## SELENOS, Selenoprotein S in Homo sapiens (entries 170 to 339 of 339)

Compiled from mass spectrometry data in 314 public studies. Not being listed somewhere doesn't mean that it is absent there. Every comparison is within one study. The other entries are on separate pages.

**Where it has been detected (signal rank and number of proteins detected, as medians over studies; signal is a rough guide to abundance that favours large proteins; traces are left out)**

- MCF10A cells — no. 4500 of 7300 (4 studies, 3400 to 5700)
- K562 cells — no. 4600 of 7500 (5 studies, 3700 to 5100)
- glioblastoma cells — no. 5000 of 8700 (2 studies, 3800 to 6100)
- OV231 cells — no. 4500 of 7200 (1 study)
- kidney cortex — no. 4200 of 6200 (1 study)
- A375 cells — no. 5000 of 8500 (2 studies, 4500 to 5400)
- MFM223 and MDA-MB-231 cells — no. 4500 of 6900 (1 study)
- Hep3B2.1-7 cells — no. 4400 of 6600 (1 study)
- 1321N1 cells — no. 5700 of 11000 (1 study)
- iPSC-derived neuronal cells — no. 4800 of 7600 (1 study)
- H1299 cells — no. 4700 of 7500 (2 studies, 4200 to 5200)
- Flp-In T-REx 293 cells — no. 5000 of 8300 (1 study)
- cervical squamous cell carcinoma cells — no. 4400 of 6300 (1 study)
- mobilized peripheral blood CD34+ cells — no. 5100 of 8300 (1 study)
- HFF-1 cells — no. 4700 of 7200 (2 studies, 3500 to 5900)
- KBM-7 cells — no. 4800 of 7500 (1 study)
- HMy2.C1R cells — no. 4900 of 7700 (1 study)
- OVCAR-8 cells — no. 4600 of 6600 (1 study)
- neural progenitor cells — no. 4800 of 7500 (2 studies, 4700 to 5000)
- A431 cells — no. 5000 of 7900 (3 studies, 3000 to 5100)
- GAMG cells — no. 4800 of 7400 (1 study)
- retinal pigment epithelium — no. 4800 of 7100 (1 study)
- HFFF-TERT fibroblasts (Homo sapiens with human cytomegalovirus) — no. 4800 of 7300 (1 study)
- KCNR cells — no. 5300 of 8700 (1 study)
- pancreatic neuroendocrine neoplasm — no. 4800 of 7000 (1 study)
- embryoid bodies — no. 4900 of 7200 (1 study)
- BT-20 cells — no. 5200 of 8100 (1 study)
- KYSE-270 cells — no. 5200 of 8300 (1 study)
- PSN1 cells — no. 5400 of 8900 (1 study)
- pancreatic tumor — no. 5200 of 8200 (2 studies, 4300 to 6200)
- iPSC-derived neural cells — no. 5200 of 8300 (1 study)
- hTERT RPE-1 cells — no. 4900 of 7100 (3 studies, 2300 to 5800)
- HT-29 cells — no. 5300 of 8300 (4 studies, 2200 to 5800)
- SK-MEL-2 cells — no. 5200 of 8000 (1 study)
- prostate cancer organoids — no. 4900 of 7100 (1 study)
- MV4-11 cells — no. 5400 of 8400 (2 studies, 4700 to 6100)
- BLM cells — no. 5200 of 7700 (1 study)
- placenta barrier model — no. 5000 of 7200 (1 study)
- lymphoma cell lines — no. 5700 of 9100 (1 study)
- prefrontal cortex — no. 5600 of 8500 (1 study)
- SNU-C5 cells (Homo sapiens with Escherichia coli) — no. 5800 of 9100 (1 study)
- SNU-C5 cells — no. 5400 of 8000 (1 study)
- NCI-H1975 cells — no. 5500 of 7900 (1 study)
- OPM-2 cells — no. 5600 of 8100 (1 study)
- Mast97 cells — no. 5900 of 8700 (1 study)
- head and neck squamous cell carcinoma tumor — no. 6100 of 9200 (1 study)
- MAST109 cells — no. 5900 of 8700 (1 study)
- HEK293 Flp-In cells — no. 5900 of 8400 (1 study)
- Merkel cell carcinoma xenograft tumor (Homo sapiens with Mus musculus) — no. 6700 of 11000 (1 study)

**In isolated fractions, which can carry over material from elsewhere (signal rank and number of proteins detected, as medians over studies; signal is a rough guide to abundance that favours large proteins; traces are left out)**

- HEK293T cells, REEP5-positive ER membrane vesicles — no. 460 of 3700 (1 study)
- SHEP21N cells, membranes — no. 740 of 3200 (1 study)
- neuroblastoma xenograft, plasma membrane — no. 1300 of 4400 (1 study)

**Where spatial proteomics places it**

- endoplasmic reticulum — Flp-In 293 cells, U2OS cells, HEK293 cells, CFBE41o- cells, A549 cells

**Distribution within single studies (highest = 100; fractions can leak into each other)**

- thyroid cancer cells 100, central nervous system cancer cell lines 80, upper aerodigestive tract cancer cell lines 74, stomach cancer cell lines 63, down to biliary tract cancer cell lines 22
- HCC1954 cells 100, MCF7 cells 84, HCC1569 cells 74, LCC2 cells 72, down to HCC1937 cells 41
- HCC2157 cells 100, SUM185PE cells 86, MDA-MB-468 cells 70, HCC1599 cells 61, down to MDA-MB-231 cells 30
- foreskin fibroblasts 100, induced pluripotent stem cells 47, embryoid bodies 45
- TANOUE cells 100, TALL-104 cells 92, A3 cells 85, Kasumi-10 cells 75, down to HAL-01 cells 26
- SU.86.86 cells 100, TT cells 66, KYSE-270 cells 33, COR-L24 cells 16
- SNU-387 cells 100, PLC/PRF/5 cells 96, HepG2 cells 70, HLE cells 60, down to Hep3B cells 24
- LPS141 cells 100, Jurkat cells 58, SK-MEL-147 cells 54, K562 cells 46, down to NCI-H2030 cells 28
- SNU-387 cells 100, PLC/PRF/5 cells 97, HepG2 cells 71, HLE cells 61, down to Hep3B cells 25
- fractions of HEK293T cells: REEP5-positive ER membrane vesicles 100, microsomes 9, whole 3
- fractions of HEK293T cells: SEC61b-positive ER membrane vesicles 100, microsomes 13, whole 5

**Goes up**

- CR-1-31-B (10 nM, 36 h) vs DMSO, in human A375 melanoma cells: 2.6-fold (n=4)
- NS1 G184R vs NS1 G184 virus (F103/M106 background), in human A549 cells: 1.9-fold (n=6)
- doxycycline-induced EWSR1-FLI1 knockdown vs untreated, in human A673 Ewing sarcoma cells with doxycycline-inducible EWSR1-FLI1 shRNA: 1.8-fold (n=3)
- osteogenic induction for 14 days vs growth medium (day 0), control shRNA cells, in human ASC/TERT1 adipose-derived mesenchymal stem cells carrying a control shRNA vector: 8.2-fold (n=3)
- EBV infection (14 days) vs uninfected, in primary B cells isolated from human peripheral blood and cultured: 2-fold (n=3)
- EBV infection (28 days) vs uninfected, in primary B cells isolated from human peripheral blood and cultured: 2.6-fold (n=3)
- differentiated cells vs stem cells, in differentiated epithelial cells of human colon organoids grown in vitro vs stem cells of human colon organoids grown in vitro: 1.7-fold (n=3)
- Sendai virus (8 h) vs uninfected, in human fibroblast cells: 1.5-fold (n=2)
- 5 µM FRB44 vs untreated, in patient-derived GNS166 glioma stem cells cultured as adherent neural stem cell cultures: 2.1-fold (n=4)
- 5 µM FRB56 vs untreated, in patient-derived GNS166 glioma stem cells cultured as adherent neural stem cell cultures: 1.9-fold (n=4)
- AANL-SeNPs vs untreated, in human H157 lung cancer cells: 1.6-fold (n=2)
- auxin-induced UPF1 depletion (24 h) vs DMSO, in human HCT116 cells with auxin-inducible degron-tagged UPF1: 1.7-fold (n=4)
- MLN4924 (2 µM, 24 h) vs DMSO, in human HEK293T cells: 2.2-fold (n=3)
- MG132 vs DMSO in complete medium, in human HEK293T cells: 5.3-fold (n=4)
- MLN4924 vs DMSO in complete medium, in human HEK293T cells: 4.9-fold (n=4)
- MG132 vs DMSO in cysteine-free medium, in human HEK293T cells: 7-fold (n=4)
- MLN4924 vs DMSO in cysteine-free medium, in human HEK293T cells: 4.7-fold (n=4)
- HCMV infection (72 h) vs mock, in wild-type cells, in human HFF-1 foreskin fibroblasts: 1.8-fold (n=4)
- MG132 (from 2 h after infection) vs no MG132, in vaccinia virus infection at 12 h, in human HFFF-TERT fibroblasts: 2.2-fold (n=3)
- 50 µM mitragynine (24 h) vs DMSO vehicle, in human HT-29 colorectal adenocarcinoma cells: 2.6-fold (n=5)
- dengue virus 2 infection vs mock, in empty-vector control cells, in human Huh7.5 hepatoma cells transduced with lentivirus: 14-fold (n=5)
- DMAG-17 (3 days) vs untreated, in proliferative early-passage human IMR90 lung fibroblasts: 1.5-fold (n=3)
- 8 uM Bortezomib (4 h) vs untreated, proliferative cells, in human IMR90 lung fibroblasts: 1.6-fold (n=4)
- 8 uM Bortezomib (4 h) vs untreated, senescent cells, in human IMR90 lung fibroblasts: 1.6-fold (n=4)
- apical-out suspension culture vs Matrigel culture, both in differentiation medium for 6 days, in human jejunal enteroids derived from adult stem cells: 4.3-fold (n=4)
- CTL019 CAR-T cells (3 days) vs no CAR-T cells, non-targeting control, in human JeKo-1 mantle cell lymphoma cells with CRISPR activation: 2.2-fold (n=3)
- erdafitinib-resistant vs parental, in human JMSU1 bladder cancer cells: 1.8-fold (n=3)
- pitavastatin (24 h) vs DMSO, in BRAF-inhibitor resistant cells, in human K029A melanoma cells: 1.3-fold (n=3)
- pitavastatin (24 h) vs DMSO, in LacZ-expressing cells, in chronically BRAF-inhibitor adapted human K029A melanoma cells: 1.3-fold (n=3)
- lymphocyte-rich hepatocellular carcinoma vs adjacent normal tissue, in formalin-fixed paraffin-embedded liver tissue from patients with hepatocellular carcinoma: 1.7-fold (n=13)
- 10 nM R1881 vs ethanol vehicle, in human LNCaP cells grown in charcoal-stripped serum medium: 1.8-fold (n=3)
- compound T (48 h) vs DMSO, in human LNCaP cells: 2.5-fold (n=3)
- lung tumor vs normal tumor-adjacent tissue, in lung tissue of non-small cell lung cancer patients: 1.6-fold (n=25)
- doxycycline-induced expanded PABPN1 (Ala16) vs vehicle, in cytosolic fraction of human MB135 myoblasts with inducible PABPN1 Ala16: 1.9-fold (n=3)
- STARD7 shRNA knockdown vs control shRNA, in human MCF7 breast cancer cells: 2.5-fold (n=3)
- palbociclib (7 days) vs DMSO, serum-free medium for the last 24 h, in human MDA-MB-231 breast cancer cells: 1.5-fold (n=3)
- compound T (48 h) vs DMSO, in human NCI-H660 cells: 1.6-fold (n=3)
- compound T (48 h) vs DMSO, in human PC3 cells: 1.6-fold (n=3)
- β-boswellic acid (50 µM, 48 h) vs untreated, in human PC-3 prostate cancer cells: 1.5-fold (n=3)
- 12 h after enzymatic dissociation vs undissociated monolayer, in human induced pluripotent stem cell-derived retinal pigment epithelium monolayers: 1.3-fold (n=3)
- palbociclib 6 days vs 2 days, in human RPE1 cells arrested in G1 with palbociclib: 1.5-fold (n=3)
- 10 µM TBBPA vs DMSO (8 days), in in vitro differentiated human SGBS adipocytes: 2.4-fold (n=4)
- differentiated vs undifferentiated, wild type, in human SH-SY5Y neuroblastoma cells: 1.7-fold (n=3)
- CDS2 knockout vs control sgRNA, in human SK-MEL-2 melanoma cells: 2.1-fold (n=4)
- oscillatory shear stress vs static, in human umbilical vein endothelial cells (HUVEC) cultured under flow or static conditions: 1.7-fold (n=4)
- 1 nM R1881 for 14 h vs DMSO, in human VCaP prostate cancer cells after 2 days in hormone-deprived medium: 1.7-fold (n=3)
- 1 nM R1881 for 28 h vs DMSO, in human VCaP prostate cancer cells after 2 days in hormone-deprived medium: 1.6-fold (n=3)

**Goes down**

- prototypic OROV BeAn infection vs mock, in brain organoids derived from human induced pluripotent stem cells: quantified only in Mock (n=3)
- novel reassortant OROV infection vs mock, in brain organoids derived from human induced pluripotent stem cells: quantified only in Mock (n=3)
- SARS-CoV-2 infection (24 h) vs mock, in human Calu-3 cells: 1.9-fold (n=3)
- Torin vs DMSO, in cultured human cells (FamC set): 1.6-fold (n=4)
- conversion into adipocyte-like cells vs non-converted fibroblasts, in normal human dermal fibroblasts cultured in vitro: quantified only in Fibroblasts (n=6)
- HSV-1 infection 48 h vs 0 h, in human gingival fibroblasts cultured in vitro: 2-fold (n=3)
- HSV-1 infection 72 h vs 0 h, in human gingival fibroblasts cultured in vitro: 1.8-fold (n=3)
- BI03058451 (1 µM, 24 h) vs DMSO, in human HEK293 cells: 1.3-fold (n=3)
- cycloheximide (100 µg/ml, 24 h) vs DMSO, in human HEK293 cells: 1.3-fold (n=3)
- CC-885 (1 µM, 24 h) vs DMSO, in human HEK293 cells: 1.3-fold (n=3)
- chronic heat stress 39 °C for 4 days vs 37 °C, Hsp90α knockout, in human HEK293T cells: 2.3-fold (n=3)
- 14 days on 2D polystyrene vs day 0, in CD34-positive hematopoietic stem cells from mobilized peripheral blood of healthy donors, expanded in vitro: 1.7-fold (n=4)
- HNF4A DNA-binding domain deletion vs wild type, at day 9, in hepatic progenitor cells (day 9 of differentiation) derived from human embryonic stem cells: 2.2-fold (n=4)
- HNF4A DNA-binding domain deletion vs wild type, at day 16, in immature hepatocytes (day 16 of differentiation) derived from human embryonic stem cells: 1.7-fold (n=4)
- vaccinia virus 18 h vs 18 h mock, in human HFFF-TERT fibroblasts: 1.4-fold (n=3)
- serum starvation (0.01% FBS, 1 day) vs complete medium, in proliferative early-passage human IMR90 lung fibroblasts: 2.3-fold (n=3)
- day 1 vs day 0 of neuronal differentiation, in H9 human embryonic stem cells differentiating into induced neurons by NGN2 induction: 1.3-fold (n=2)
- day 4 vs day 0 of neuronal differentiation, in H9 human embryonic stem cells differentiating into induced neurons by NGN2 induction: 1.6-fold (n=2)
- day 6 vs day 0 of neuronal differentiation, in H9 human embryonic stem cells differentiating into induced neurons by NGN2 induction: 1.5-fold (n=2)
- day 8 vs day 0 of neuronal differentiation, in H9 human embryonic stem cells differentiating into induced neurons by NGN2 induction: 1.6-fold (n=2); this study has 2 more such comparisons
- day 14 of neuronal induction vs undifferentiated iPSCs, in human iPSC-derived cells carrying doxycycline-inducible NGN2, cultured feeder-free: 1.6-fold (n=3)
- day 14 of neuronal differentiation vs undifferentiated iPSCs, in human KOLF2.1J iPSCs differentiated into neurons in culture: 2.4-fold (n=5)
- HSV-1 (MOI 0.1, 5 days) vs mock infection, in human iPSC-derived (KOLF2.1J) neurons differentiated for 21 days: 1.6-fold (n=3)
- chronic BRAF-inhibitor resistant vs parental, both DMSO-treated, in human K029A melanoma cells: 1.7-fold (n=3)
- pitavastatin plus GGPP vs pitavastatin alone, in BRAF-inhibitor resistant cells, in human K029A melanoma cells: 1.3-fold (n=3)
- differentiation day 1 (24 h) vs proliferating myoblasts (day -1), in immortalized human KM155C25 skeletal muscle satellite cells: 1.9-fold (n=3)
- differentiation day 2 (48 h) vs proliferating myoblasts (day -1), in immortalized human KM155C25 skeletal muscle satellite cells: 2.6-fold (n=3)
- differentiation day 3 (72 h) vs proliferating myoblasts (day -1), in immortalized human KM155C25 skeletal muscle satellite cells: 2.8-fold (n=3)
- differentiation day 4 (96 h) vs proliferating myoblasts (day -1), in immortalized human KM155C25 skeletal muscle satellite cells: 3-fold (n=3)
- LNCaP prostate cancer cells vs benign RWPE-1 cells, both in MEM, in human LNCaP prostate cancer cells vs human RWPE-1 benign prostate epithelial cells: 2.1-fold (n=3)
- CL1-5 cell line vs CL1-0 cell line, in membrane proteins from human lung adenocarcinoma cell lines: 1.6-fold (n=3)
- long-term estrogen-deprived (LTED) cells in their own estrogen-free medium vs parental cells in normal medium, in human MCF7 breast cancer cells: 1.7-fold (n=3)
- long-term estrogen deprivation vs parental regular medium, in human MCF7 breast cancer cells: 1.7-fold (n=3)
- radioresistant OE33R vs parental radiosensitive OE33P, in human OE33 oesophageal adenocarcinoma cells: 1.5-fold (n=4)
- RMC-7977 (24 h) vs DMSO, in human PANC-1 pancreatic cancer cells: 1.7-fold (n=3)
- RMC-7977 (168 h) vs DMSO, in human PANC-1 pancreatic cancer cells: 3.2-fold (n=3)
- PC3 prostate cancer cells vs benign RWPE-1 cells, both in MEM, in human PC3 prostate cancer cells vs human RWPE-1 benign prostate epithelial cells: 2-fold (n=3)
- day 18 vs day 0 of neuronal induction, 3D culture, in human ReNcell neural stem cells differentiated into neurons: 1.7-fold (n=2)
- enlarged cells vs contact-inhibited cells, both in palbociclib for 6 days, in human RPE1 cells arrested in G1 with palbociclib: 1.4-fold (n=3)
- differentiation for 10 days vs undifferentiated, wild type, in human SH-SY5Y neuroblastoma cells: 2-fold (n=3)
- MVA infection (12 h) vs mock-infected (12 h), in PMA-differentiated human THP-1 macrophages: 1.8-fold (n=2)
- MVA infection with cytosine arabinoside (12 h) vs mock-infected (12 h), in PMA-differentiated human THP-1 macrophages: 1.6-fold (n=2)
- H2O2 (20 min) vs untreated, in chromatin fraction of human U2OS cells: quantified only in untreated (n=4)
- H2O2 (60 min) vs untreated, in chromatin fraction of human U2OS cells: quantified only in untreated (n=4)

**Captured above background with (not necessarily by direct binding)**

- HA-EDEM2 pull-down vs empty vector pull-down, in anti-HA pull-downs from human A375 melanoma cells: 14-fold (n=3)
- APEX2-CFTR WT pull-down vs non-transfected cells, in streptavidin pull-downs of biotinylated proteins from human HEK293 cells: quantified only in APEX2-CFTR WT (n=3)
- PLD3-FLAG pull-down vs untagged PLD3 control, in anti-FLAG pull-downs from human HEK293T cells co-expressing PLD3 and FICD: 14-fold (n=3)
- ER-tag anti-HA IP vs control-tag IP, in human HEK293T cells expressing EMC3-mScarlet epitope-tag constructs: quantified only in ER IP (n=3)
- TurboID-TMEM120A vs TurboID-NES, in streptavidin pull-downs from ER membrane fractions of human HEK293T cells treated with oleic acid: 8.3-fold (n=3)
- HA-tagged VCP pull-down vs empty-vector control pull-down, mock-infected, in anti-HA pull-downs from human Huh7.5 hepatoma cells: quantified only in VCP mock (n=5)

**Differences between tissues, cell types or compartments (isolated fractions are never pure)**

- membrane/organelle fraction vs cytosol, resting cells, in Homo sapiens CD4+ T cells: 5.9-fold higher (n=3)
- fibroblasts vs iPSCs, in Homo sapiens: 2.1-fold higher (n=3)
- microsomes vs cell lysate, in human HEK293T cells expressing cleavable epitope-tagged REEP5: 2.3-fold higher (n=3)
- HT-29 cells vs iPSCs, in Homo sapiens: 1.5-fold higher (n=3)
- islets vs exocrine tissue, non-pregnant, in Homo sapiens: 2.1-fold lower (n=6)

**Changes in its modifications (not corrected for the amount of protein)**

- K150 acetylation (Q9BQE4): MS-275 (3 µM, 24 h) vs untreated, in human HAP1 cells: 1.9-fold higher (n=3)
- S140 phosphorylation (Q9BQE4): HBSS starvation (1 h) vs fed DMEM, in human A549 cells: 2-fold lower (n=6)
- S140 phosphorylation (Q9BQE4): vvDD-IL2 vaccinia virus infection vs mock, in human PANC-1 pancreatic carcinoma cells: 1.7-fold lower (n=4)
- S140 phosphorylation (Q9BQE4): 10 µM ALGERNON (72 h) vs untreated, in human U251 glioblastoma cells: 1.8-fold higher (n=4)